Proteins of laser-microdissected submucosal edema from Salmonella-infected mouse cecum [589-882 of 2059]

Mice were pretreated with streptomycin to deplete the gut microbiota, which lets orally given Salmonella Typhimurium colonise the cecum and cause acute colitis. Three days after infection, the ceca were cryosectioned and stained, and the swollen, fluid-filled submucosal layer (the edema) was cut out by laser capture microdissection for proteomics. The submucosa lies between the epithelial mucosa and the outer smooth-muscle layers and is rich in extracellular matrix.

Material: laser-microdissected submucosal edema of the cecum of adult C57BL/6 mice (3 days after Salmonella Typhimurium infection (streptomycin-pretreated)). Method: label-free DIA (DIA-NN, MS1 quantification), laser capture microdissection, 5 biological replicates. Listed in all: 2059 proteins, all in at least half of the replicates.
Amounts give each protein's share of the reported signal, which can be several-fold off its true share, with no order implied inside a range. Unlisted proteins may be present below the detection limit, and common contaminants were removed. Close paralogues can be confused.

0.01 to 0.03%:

| Gene name | Accession | Name |
| --- | --- | --- |
| Aco2 | Q99KI0 | Aconitate hydratase, mitochondrial |
| Adipoq | Q60994 | Adiponectin |
| Ago2 | Q8CJG0 | Protein argonaute-2 |
| Agps | Q8C0I1 | Alkyldihydroxyacetonephosphate synthase, peroxisomal |
| Ahnak2 | A0A7N9VR94 | AHNAK nucleoprotein 2 |
| Aifm1 | Q9Z0X1 | Apoptosis-inducing factor 1, mitochondrial |
| Anpep | P97449 | Aminopeptidase N |
| Anxa11 | P97384 | Annexin A11 |
| Anxa7 | Q07076 | Annexin A7 |
| Aoc3 | O70423 | Amine oxidase [copper-containing] 3 |
| Ap2b1 | Q9DBG3 | AP-2 complex subunit beta |
| Ap2s1 | P62743 | AP-2 complex subunit sigma |
| Ap3b1 | Q9Z1T1 | AP-3 complex subunit beta-1 |
| Api5 | O35841 | Apoptosis inhibitor 5 |
| Apoa2 | P09813 | Apolipoprotein A-II |
| Arf6 | P62331 | ADP-ribosylation factor 6 |
| Arg1 | Q61176 | Arginase-1 |
| Asah1 | Q9WV54 | Acid ceramidase |
| Atp2a3 | Q64518 | Sarcoplasmic/endoplasmic reticulum calcium ATPase 3 |
| Atp2b1 | G5E829 | Plasma membrane calcium-transporting ATPase 1 |
| Atp5mk | Q78IK2 | ATP synthase F(0) complex subunit k, mitochondrial |
| Atp6v0d1 | P51863 | V-type proton ATPase subunit d 1 |
| Atp6v1a | P50516 | V-type proton ATPase catalytic subunit A |
| Atp6v1h | Q8BVE3 | V-type proton ATPase subunit H |
| Bcap31 | Q61335 | B-cell receptor-associated protein 31 |
| Blmh | Q8R016 | Bleomycin hydrolase |
| C1qa | P98086 | Complement C1q subcomponent subunit A |
| C1qbp | O35658 | Complement component 1 Q subcomponent-binding protein, mitochondrial |
| Capn1 | O35350 | Calpain-1 catalytic subunit |
| Capns1 | O88456 | Calpain small subunit 1 |
| Capza1 | P47753 | F-actin-capping protein subunit alpha-1 |
| Cbr2 | P08074 | Carbonyl reductase [NADPH] 2 |
| Cct7 | P80313 | T-complex protein 1 subunit eta |
| Cd163 | Q2VLH6 | Scavenger receptor cysteine-rich type 1 protein M130 |
| Cd177 | Q8R2S8 | CD177 antigen |
| Cdk1 | P11440 | Cyclin-dependent kinase 1 |
| Ceacam1 | P31809 | Cell adhesion molecule CEACAM1 |
| Cebpb | P28033 | CCAAT/enhancer-binding protein beta |
| Chd4 | Q6PDQ2 | Chromodomain-helicase-DNA-binding protein 4 |
| Cisd1 | Q91WS0 | CDGSH iron-sulfur domain-containing protein 1 |
| Cisd2 | Q9CQB5 | CDGSH iron-sulfur domain-containing protein 2 |
| Clca4a | Q6Q473 | Calcium-activated chloride channel regulator 4A |
| Clic1 | Q9Z1Q5 | Chloride intracellular channel protein 1 |
| Cnot1 | Q6ZQ08 | CCR4-NOT transcription complex subunit 1 |
| Colgalt1 | Q8K297 | Procollagen galactosyltransferase 1 |
| Copb1 | Q9JIF7 | Coatomer subunit beta |
| Copz1 | P61924 | Coatomer subunit zeta-1 |
| Coro1a | O89053 | Coronin-1A |
| Cpsf6 | Q6NVF9 | Cleavage and polyadenylation specificity factor subunit 6 |
| Creb1 | Q01147 | Cyclic AMP-responsive element-binding protein 1 |
| Cstf2 | Q8BIQ5 | Cleavage stimulation factor subunit 2 |
| Cyfip1 | Q7TMB8 | Cytoplasmic FMR1-interacting protein 1 |
| Ddx17 | Q501J6 | Probable ATP-dependent RNA helicase DDX17 |
| Ddx19a | Q61655 | ATP-dependent RNA helicase DDX19A |
| Ddx21 | Q9JIK5 | Nucleolar RNA helicase 2 |
| Ddx3x | Q62167 | ATP-dependent RNA helicase DDX3X |
| Decr1 | Q9CQ62 | 2,4-dienoyl-CoA reductase [(3E)-enoyl-CoA-producing], mitochondrial |
| Dnaja1 | P63037 | DnaJ homolog subfamily A member 1 |
| Dnaja2 | Q9QYJ0 | DnaJ homolog subfamily A member 2 |
| Dnajc3 | Q91YW3 | DnaJ homolog subfamily C member 3 |
| Dnm1l | Q8K1M6 | Dynamin-1-like protein |
| Duox2 | A0A494BAW1 | NAD(P)H oxidase (H(2)O(2)-forming) |
| Dync1h1 | Q9JHU4 | Cytoplasmic dynein 1 heavy chain 1 |
| Dync1i2 | O88487 | Cytoplasmic dynein 1 intermediate chain 2 |
| Ear6 | Q923L7 | Ear6 protein |
| Echs1 | Q8BH95 | Enoyl-CoA hydratase, mitochondrial |
| Eef1a2 | P62631 | Elongation factor 1-alpha 2 |
| Eftud2 | O08810 | 116 kDa U5 small nuclear ribonucleoprotein component |
| Ehd1 | Q9WVK4 | EH domain-containing protein 1 |
| Ehd2 | Q8BH64 | EH domain-containing protein 2 |
| Eif3c | Q8R1B4 | Eukaryotic translation initiation factor 3 subunit C |
| Eif3i | Q9QZD9 | Eukaryotic translation initiation factor 3 subunit I |
| Eif3j1/Eif3j2 | Q3UGC7 | Eukaryotic translation initiation factor 3 subunit J-A |
| Eif4a3 | Q91VC3 | Eukaryotic initiation factor 4A-III |
| Emb | P21995 | Embigin |
| Emilin2 | Q8K482 | EMILIN-2 |
| Endod1 | Q8C522 | Endonuclease domain-containing 1 protein |
| Entpd1 | P55772 | Ectonucleoside triphosphate diphosphohydrolase 1 |
| Epcam | Q99JW5 | Epithelial cell adhesion molecule |
| Eps8 | Q08509 | Epidermal growth factor receptor kinase substrate 8 |
| Erh | P84089 | Enhancer of rudimentary homolog |
| Erlin2 | Q8BFZ9 | Erlin-2 |
| Erp44 | Q9D1Q6 | Endoplasmic reticulum resident protein 44 |
| Esyt1 | Q3U7R1 | Extended synaptotagmin-1 |
| Ezr | P26040 | Ezrin |
| F11r | O88792 | Junctional adhesion molecule A |
| Fcgr3 | P08508 | Low affinity immunoglobulin gamma Fc region receptor III |
| Fcgrt | Q61559 | IgG receptor FcRn large subunit p51 |
| Fgr | P14234 | Tyrosine-protein kinase Fgr |
| Ftl1 | P29391 | Ferritin light chain 1 |
| Gars1 | Q9CZD3 | Glycine--tRNA ligase |
| Get3 | O54984 | ATPase GET3 |
| Gm49368 | A0A0R4J1B4 | Integrin alpha-M |
| Gna11/Gnaq | P21278 | Guanine nucleotide-binding protein subunit alpha-11 |
| Gnao1 | P18872 | Guanine nucleotide-binding protein G(o) subunit alpha |
| Gnb2 | P62880 | Guanine nucleotide-binding protein G(I)/G(S)/G(T) subunit beta-2 |
| Golm1 | Q91XA2 | Golgi membrane protein 1 |
| Gpx1 | P11352 | Glutathione peroxidase 1 |
| Gsdma | Q9EST1 | Gasdermin-A |
| Gsdmd | Q9D8T2 | Gasdermin-D |
| Gvin1 | Q80SU7 | Interferon-induced very large GTPase 1 |
| H6pd | Q8CFX1 | GDH/6PGL endoplasmic bifunctional protein |
| Hadhb | Q99JY0 | Trifunctional enzyme subunit beta, mitochondrial |
| Hexa | P29416 | Beta-hexosaminidase subunit alpha |
| Hnrnpa0 | Q9CX86 | Heterogeneous nuclear ribonucleoprotein A0 |
| Hnrnpab | Q99020 | Heterogeneous nuclear ribonucleoprotein A/B |
| Hnrnpdl | Q9Z130 | Heterogeneous nuclear ribonucleoprotein D-like |
| Hnrnpl | Q8R081 | Heterogeneous nuclear ribonucleoprotein L |
| Hras | Q61411 | GTPase HRas |
| Hsd17b10 | A2AFQ2 | 3-hydroxyacyl-CoA dehydrogenase type-2 |
| Hsd17b12 | O70503 | Very-long-chain 3-oxoacyl-CoA reductase |
| Hsd17b4 | P51660 | Peroxisomal multifunctional enzyme type 2 |
| Hspa1b/Hspa1a | P17879 | Heat shock 70 kDa protein 1B |
| Hspb8 | Q9JK92 | Heat shock protein beta-8 |
| Icam1 | P13597 | Intercellular adhesion molecule 1 |
| Idh3a | Q9D6R2 | Isocitrate dehydrogenase [NAD] subunit alpha, mitochondrial |
| Ido1 | P28776 | Indoleamine 2,3-dioxygenase 1 |
| Ifi204 | P0DOV2 | Interferon-activable protein 204 |
| Ighg2b | P01867 | Immunoglobulin heavy constant gamma 2B |
| Igkv6-17 | P01633 | Immunoglobulin kappa chain variable 6-17 |
| Igsf8 | Q8R366 | Immunoglobulin superfamily member 8 |
| Immt | Q8CAQ8 | MICOS complex subunit Mic60 |
| Impdh2 | P24547 | Inosine-5'-monophosphate dehydrogenase 2 |
| Irgm1 | Q60766 | Immunity-related GTPase family M protein 1 |
| Irgm2/Igtp | A0A140LIF8 | Immunity-related GTPase family M protein 2 |
| Itga5 | P11688 | Integrin alpha-5 |
| Itga6 | Q61739 | Integrin alpha-6 |
| Itgav | P43406 | Integrin alpha-V |
| Kank2 | Q8BX02 | KN motif and ankyrin repeat domain-containing protein 2 |
| Khdrbs1 | Q60749 | KH domain-containing, RNA-binding, signal transduction-associated protein 1 |
| Kif5b | Q61768 | Kinesin-1 heavy chain |
| Lama5 | Q61001 | Laminin subunit alpha-5 |
| Lamb1 | P02469 | Laminin subunit beta-1 |
| Ldb3 | Q9JKS4 | LIM domain-binding protein 3 |
| Letm1 | Q9Z2I0 | Mitochondrial proton/calcium exchanger protein |
| Lgals1 | P16045 | Galectin-1 |
| Lgals9 | O08573 | Galectin-9 |
| Lima1 | Q9ERG0 | LIM domain and actin-binding protein 1 |
| Lrg1 | Q91XL1 | Leucine-rich HEV glycoprotein |
| Man2a1 | P27046 | Alpha-mannosidase 2 |
| Map1a | Q9QYR6 | Microtubule-associated protein 1A |
| Map7d1 | A2AJI0 | MAP7 domain-containing protein 1 |
| Mapk3 | Q63844 | Mitogen-activated protein kinase 3 |
| Mapre1 | Q61166 | Microtubule-associated protein RP/EB family member 1 |
| Mbl2 | P41317 | Mannose-binding protein C |
| Mlec | Q6ZQI3 | Malectin |
| Mmp3 | P28862 | Stromelysin-1 |
| Mogs | Q80UM7 | Mannosyl-oligosaccharide glucosidase |
| Mtch2 | Q791V5 | Mitochondrial carrier homolog 2 |
| Muc13 | P19467 | Mucin-13 |
| Myef2 | Q8C854 | Myelin expression factor 2 |
| Myo18a | Q9JMH9 | Unconventional myosin-XVIIIa |
| Myo1c | Q9WTI7 | Unconventional myosin-Ic |
| Myo1d | Q5SYD0 | Unconventional myosin-Id |
| Myof | Q69ZN7 | Myoferlin |
| Naga | Q9QWR8 | Alpha-N-acetylgalactosaminidase |
| Nampt | Q99KQ4 | Nicotinamide phosphoribosyltransferase |
| Napa | Q9DB05 | Alpha-soluble NSF attachment protein |
| Nccrp1 | G3X9C2 | F-box only protein 50 |
| Ncf2 | O70145 | Neutrophil cytosol factor 2 |
| Ncln | Q8VCM8 | BOS complex subunit NCLN |
| Ncstn | P57716 | Nicastrin |
| Ndrg1 | Q62433 | Protein NDRG1 |
| Ndufa8 | Q9DCJ5 | NADH dehydrogenase [ubiquinone] 1 alpha subcomplex subunit 8 |
| Ndufs3 | Q9DCT2 | NADH dehydrogenase [ubiquinone] iron-sulfur protein 3, mitochondrial |
| Nfu1 | Q9QZ23 | NFU1 iron-sulfur cluster scaffold homolog, mitochondrial |
| Nomo1 | Q6GQT9 | BOS complex subunit NOMO1 |
| Nono | Q99K48 | Non-POU domain-containing octamer-binding protein |
| Nop56 | Q9D6Z1 | Nucleolar protein 56 |
| Nsfl1c | Q9CZ44 | NSFL1 cofactor p47 |
| Nucb1 | Q02819 | Nucleobindin-1 |
| Nup93 | Q8BJ71 | Nuclear pore complex protein Nup93 |
| Oxct1 | Q9D0K2 | Succinyl-CoA:3-ketoacid coenzyme A transferase 1, mitochondrial |
| Palld | Q9ET54 | Palladin |
| Parp9 | Q8CAS9 | Protein mono-ADP-ribosyltransferase PARP9 |
| Pcbp2 | Q61990 | Poly(rC)-binding protein 2 |
| Pgrmc2 | Q80UU9 | Membrane-associated progesterone receptor component 2 |
| Phgdh | Q61753 | D-3-phosphoglycerate dehydrogenase |
| Pkp3 | Q9QY23 | Plakophilin-3 |
| Plgrkt | Q9D3P8 | Plasminogen receptor (KT) |
| Pls1 | Q3V0K9 | Plastin-1 |
| Pof1b | Q8K4L4 | Protein POF1B |
| Ppp1cc | P63087 | Serine/threonine-protein phosphatase PP1-gamma catalytic subunit |
| Ppp2r1a | Q76MZ3 | Serine/threonine-protein phosphatase 2A 65 kDa regulatory subunit A alpha isoform |
| Prdx3 | P20108 | Thioredoxin-dependent peroxide reductase, mitochondrial |
| Prkcsh | O08795 | Glucosidase 2 subunit beta |
| Psma1 | Q9R1P4 | Proteasome subunit alpha type-1 |
| Psma5 | Q9Z2U1 | Proteasome subunit alpha type-5 |
| Psmb1 | O09061 | Proteasome subunit beta type-1 |
| Psmb8 | P28063 | Proteasome subunit beta type-8 |
| Psmb9 | P28076 | Proteasome subunit beta type-9 |
| Psmc2 | P46471 | 26S proteasome regulatory subunit 7 |
| Psmc5 | P62196 | 26S proteasome regulatory subunit 8 |
| Psme2 | P97372 | Proteasome activator complex subunit 2 |
| Ptk7 | Q8BKG3 | Inactive tyrosine-protein kinase 7 |
| Ptpn6 | P29351 | Tyrosine-protein phosphatase non-receptor type 6 |
| Ptprc | P06800 | Receptor-type tyrosine-protein phosphatase C |
| Rab18 | P35293 | Ras-related protein Rab-18 |
| Rab1b | Q9D1G1 | Ras-related protein Rab-1B |
| Rab3d | P35276 | Ras-related protein Rab-3D |
| Rab5b | P61021 | Ras-related protein Rab-5B |
| Rac2 | Q05144 | Ras-related C3 botulinum toxin substrate 2 |
| Rap1b | Q99JI6 | Ras-related protein Rap-1b |
| Rbbp4 | Q60972 | Histone-binding protein RBBP4 |
| Rbmx | Q9WV02 | RNA-binding motif protein, X chromosome |
| Rdh11 | Q9QYF1 | Retinol dehydrogenase 11 |
| Rpl10 | Q6ZWV3 | Large ribosomal subunit protein uL16 |
| Rpl17 | Q9CPR4 | Large ribosomal subunit protein uL22 |
| Rpl36a | P83882 | Large ribosomal subunit protein eL42 |
| Rpn2 | Q9DBG6 | Dolichyl-diphosphooligosaccharide--protein glycosyltransferase subunit 2 |
| Rps15 | P62843 | Small ribosomal subunit protein uS19 |
| Rps27/Rps27l | Q6ZWU9 | Small ribosomal subunit protein eS27 |
| Rps7 | P62082 | Small ribosomal subunit protein eS7 |
| Rsu1 | Q01730 | Ras suppressor protein 1 |
| Rtcb | Q99LF4 | RNA-splicing ligase RtcB homolog |
| Ruvbl1 | P60122 | RuvB-like 1 |
| Scarb2 | O35114 | Lysosome membrane protein 2 |
| Sdhb | Q9CQA3 | Succinate dehydrogenase [ubiquinone] iron-sulfur subunit, mitochondrial |
| Sec23b | Q9D662 | Protein transport protein Sec23B |
| Septin2 | P42208 | Septin-2 |
| Septin7 | O55131 | Septin-7 |
| Serpina3m | Q03734 | Serine protease inhibitor A3M |
| Serpina3n | Q91WP6 | Serine protease inhibitor A3N |
| Sf3b2 | Q3UJB0 | Splicing factor 3B subunit 2 |
| Siglec1 | Q62230 | Sialoadhesin |
| Slc25a11 | Q9CR62 | Mitochondrial 2-oxoglutarate/malate carrier protein |
| Slc25a22 | Q9D6M3 | Mitochondrial glutamate carrier 1 |
| Slc25a24 | Q8BMD8 | Mitochondrial adenyl nucleotide antiporter SLC25A24 |
| Slc3a2 | P10852 | Amino acid transporter heavy chain SLC3A2 |
| Smarce1 | O54941 | SWI/SNF-related matrix-associated actin-dependent regulator of chromatin subfamily E member 1 |
| Smc1a | Q9CU62 | Structural maintenance of chromosomes protein 1A |
| Snrnp200 | Q6P4T2 | U5 small nuclear ribonucleoprotein 200 kDa helicase |
| Snrnp40 | Q6PE01 | U5 small nuclear ribonucleoprotein 40 kDa protein |
| Snrpa1 | P57784 | U2 small nuclear ribonucleoprotein A' |
| Snw1 | Q9CSN1 | SNW domain-containing protein 1 |
| Snx1 | Q9WV80 | Sorting nexin-1 |
| Sp100 | O35892 | Nuclear autoantigen Sp-100 |
| Spcs3 | Q6ZWQ7 | Signal peptidase complex subunit 3 |
| Srpra | Q9DBG7 | Signal recognition particle receptor subunit alpha |
| Sting1 | Q3TBT3 | Stimulator of interferon genes protein |
| Stom | P54116 | Stomatin |
| Suclg1 | Q9WUM5 | Succinate--CoA ligase [ADP/GDP-forming] subunit alpha, mitochondrial |
| Sumo1 | P63166 | Small ubiquitin-related modifier 1 |
| Syk | P48025 | Tyrosine-protein kinase SYK |
| Tap1 | P21958 | Antigen peptide transporter 1 |
| Tapbpl | Q8VD31 | Tapasin-related protein |
| Tcerg1 | Q8CGF7 | Transcription elongation regulator 1 |
| Tcof1 | O08784 | Treacle protein |
| Tf | Q921I1 | Serotransferrin |
| Tfrc | Q62351 | Transferrin receptor protein 1 |
| Tmed5 | Q9CXE7 | Transmembrane emp24 domain-containing protein 5 |
| Tmpo | Q61029 | Lamina-associated polypeptide 2, isoforms beta/delta/epsilon/gamma |
| Tnc | Q80YX1 | Tenascin |
| Tomm22 | Q9CPQ3 | Mitochondrial import receptor subunit TOM22 homolog |
| Tpi1 | P17751 | Triosephosphate isomerase |
| Tppp3 | Q9CRB6 | Tubulin polymerization-promoting protein family member 3 |
| Tpr | F6ZDS4 | Nucleoprotein TPR |
| Ttr | P07309 | Transthyretin |
| Tubb6 | Q922F4 | Tubulin beta-6 chain |
| U2af2 | P26369 | Splicing factor U2AF 65 kDa subunit |
| Ubac2 | Q8R1K1 | Ubiquitin-associated domain-containing protein 2 |
| Ugdh | O70475 | UDP-glucose 6-dehydrogenase |
| Uggt1 | Q6P5E4 | UDP-glucose:glycoprotein glucosyltransferase 1 |
| Uqcrh | P99028 | Cytochrome b-c1 complex subunit 6, mitochondrial |
| Vars1 | Q9Z1Q9 | Valine--tRNA ligase |
| Vat1 | Q62465 | Synaptic vesicle membrane protein VAT-1 homolog |
| Vcan | Q62059 | Versican core protein |
| Vti1b | O88384 | Vesicle transport through interaction with t-SNAREs homolog 1B |
| Wars1 | P32921 | Tryptophan--tRNA ligase, cytoplasmic |
| Wasf2 | Q8BH43 | Actin-binding protein WASF2 |
| Ybx1/Ybx3 | P62960 | Y-box-binding protein 1 |
| Ywhah | P68510 | 14-3-3 protein eta |
| Zc3hav1 | Q3UPF5 | Zinc finger CCCH-type antiviral protein 1 |
| Zyx | Q62523 | Zyxin |

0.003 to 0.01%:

| Symbol | Accession | Protein |
| --- | --- | --- |
| Cct5 | P80316 | T-complex protein 1 subunit epsilon |
| Ctsc | P97821 | Dipeptidyl peptidase 1 |
| Fermt3 | Q8K1B8 | Fermitin family homolog 3 |
| Hck | P08103 | Tyrosine-protein kinase HCK |
| Hmgb1 | P63158 | High mobility group protein B1 |
| Lrrc8c | Q8R502 | Volume-regulated anion channel subunit LRRC8C |
| Marcks | P26645 | Myristoylated alanine-rich C-kinase substrate |
| Mfap2 | P55002 | Microfibrillar-associated protein 2 |
| Mybbp1a | Q7TPV4 | Myb-binding protein 1A |
| Pcca | Q91ZA3 | Propionyl-CoA carboxylase alpha chain, mitochondrial |
| Pgk1 | P09411 | Phosphoglycerate kinase 1 |
| Preb | Q9WUQ2 | Guanine nucleotide-exchange factor SEC12 |
| Prpf19 | Q99KP6 | Pre-mRNA-processing factor 19 |
| Qki | Q9QYS9 | KH domain-containing RNA-binding protein QKI |
| Rala | P63321 | Ras-related protein Ral-A |
| Snap29 | Q9ERB0 | Synaptosomal-associated protein 29 |
| Stat3 | P42227 | Signal transducer and activator of transcription 3 |
| Stim1 | P70302 | Stromal interaction molecule 1 |
| Tomm40 | Q9QYA2 | Mitochondrial import receptor subunit TOM40 homolog |
| Xdh | Q00519 | Xanthine dehydrogenase/oxidase |